## Methionine synthase reductase (Mtrr) in Mus musculus [Q8C1A3]

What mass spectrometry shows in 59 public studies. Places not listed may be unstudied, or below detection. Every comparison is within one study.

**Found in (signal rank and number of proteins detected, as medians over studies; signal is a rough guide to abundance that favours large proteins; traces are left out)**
femur; #1300 of 6200 (1 study)
forearm bone; #1400 of 6400 (1 study)
pelvis; #1600 of 6100 (1 study)
rod photoreceptors; #730 of 1100 (1 study)
E0771 cells; #1900 of 6000 (1 study)
3T3-L1 adipocytes; #1500 of 3000 (1 study)
B cells; #2600 of 7500 (1 study)
NSC-34 cells; #2600 of 6300 (1 study)
MH22a cells; #2600 of 6300 (1 study)
rectus femoris muscle; #1700 of 2700 (1 study)
calvaria; #2300 of 4600 (1 study)
blastocyst; #2500 of 5200 (2 studies, 2100 to 2900)
activated CD4+ T cells; #2700 of 4600 (2 studies, 2500 to 2800)
N9 microglia; #3300 of 6300 (1 study)
immortalized macrophages; #2900 of 4900 (1 study)
B16-F10 cells; #3700 of 7400 (1 study)
BV-2 cells; #3600 of 7100 (2 studies, 2500 to 4800)
MEF cells; #3100 of 5100 (1 study)
Neuro-2a cells; #3800 of 7200 (2 studies, 2900 to 4600)
brain; #3900 of 7600 (2 studies, 2000 to 5700)
gastruloids; #3400 of 5500 (1 study)
cortical astrocytes; #3800 of 6500 (1 study)
embryonic stem cells; #4200 of 7200 (6 studies, 3400 to 5700)
activated B cells; #4400 of 7800 (2 studies, 4100 to 4800)
cytotoxic T cells; #3900 of 6000 (1 study)
striatum; #4800 of 8800 (1 study)
immortalized bone marrow-derived macrophages; #4200 of 6300 (1 study)
ML-1 cells; #4500 of 7100 (1 study)
kidney glomerulus; #5100 of 8800 (1 study)
embryonic fibroblasts; #4500 of 6700 (5 studies, 2400 to 6100)
lymph node T cells; #4600 of 7000 (1 study)
C2C12 cells; #4700 of 7200 (1 study)
testis; #5400 of 8900 (2 studies, 4800 to 5900)
CD8+ T cells; #5000 of 7700 (3 studies, 3800 to 5100)
IMG microglial cells; #5100 of 7800 (2 studies, 4400 to 5700)
pluripotent stem cells; #4900 of 7000 (1 study)
T cells; #5000 of 7400 (1 study)
visceral adipose tissue; #5900 of 8700 (1 study)

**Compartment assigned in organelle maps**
cytoplasm; liver

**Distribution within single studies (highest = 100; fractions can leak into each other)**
blastocyst 100, morula 57, 8-cell embryo 48

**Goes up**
activated vs naive, in primary B cells from mouse lymph nodes: 4.2x (n=3)
LPS and IL-4 (24 h) vs naive, in CD19+ B cells sorted from lymph nodes of adult C57BL/6 mice: 5.4x (n=3)
anti-IgM (40 h) vs naive, in B cells purified from lymph nodes of adult C57BL/6 mice: 1.7x (n=3)
anti-IgM + anti-CD40 (40 h) vs naive, in B cells purified from lymph nodes of adult C57BL/6 mice: 2.4x (n=3)
anti-IgM + anti-CD40 + IL-4 (40 h) vs naive, in B cells purified from lymph nodes of adult C57BL/6 mice: 2.1x (n=3)
CD3/CD28 stimulation for 48 h vs not stimulated, Foxk1 knockout, in CD8+ T cells from wild-type mice: 3x (n=4)
day 3 vs day 0 of reprogramming, CYLD-deficient, in mouse embryonic fibroblasts and early iPSC colonies during reprogramming with Yamanaka factors: quantified only in KO day 3 (n=3)
Clpp knockout vs control, both with non-targeting siRNA, in immortalized mouse embryonic fibroblasts: quantified only in CLPP KO (n=3)
LPS (24 h) vs untreated, in wild type cells, in immortalized adult-derived mouse microglial (IMG) cells: 1.6x (n=3)
LPS (24 h) vs untreated, in Kdm5b knockout cells, in immortalized adult-derived mouse microglial (IMG) cells: 1.5x (n=3)

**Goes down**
mTOR inhibitor (2 days) vs normal E4.5, in single pre-implantation mouse embryos: 2x (n=5)
48 h vs 0 h, in mouse embryonic stem cell-derived gastruloids: 2.4x (n=3)
72 h vs 0 h, in mouse embryonic stem cell-derived gastruloids: 3.2x (n=3)
96 h vs 0 h, in mouse embryonic stem cell-derived gastruloids: 3.2x (n=3)
120 h vs 0 h, in mouse embryonic stem cell-derived gastruloids: 1.7x (n=3)
high-fat diet vs normal chow diet, in liver of mice: 2.6x (n=8)
450 mOsm/l medium vs 350 mOsm/l control, both at 37 °C, in quiescent primary lung fibroblasts from mice, grown to confluence in culture: 1.4x (n=2)
HDAC1 knockout vs wild type, under classical Th2 polarisation, in in vitro polarised CD4+ T cells from spleen and lymph nodes of mice: 1.5x (n=4)

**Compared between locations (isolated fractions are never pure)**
GFP-positive interneurons vs GFP-negative cells, both sham, in Mus musculus: 6x higher (n=6)